## PPIAL4G, Peptidyl-prolyl cis-trans isomerase A-like 4G in Homo sapiens

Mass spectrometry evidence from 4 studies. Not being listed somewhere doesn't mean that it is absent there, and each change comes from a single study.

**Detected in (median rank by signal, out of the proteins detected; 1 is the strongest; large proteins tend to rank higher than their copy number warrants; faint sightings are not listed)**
• aortic smooth muscle cells | rank 38 of 5300 (1 study)
• SiHa cells | rank 580 of 1400 (1 study)
• C-33 A cells | rank 790 of 1400 (1 study)
• leukemic stem/progenitor cells | rank 3900 of 7800 (1 study)
• mobilized peripheral blood CD34+ cells | rank 5300 of 8300 (1 study)

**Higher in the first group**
• CD44 siRNA knockdown vs control [human MDA-MB-468 breast cancer cells]: 1.5-fold (n=3)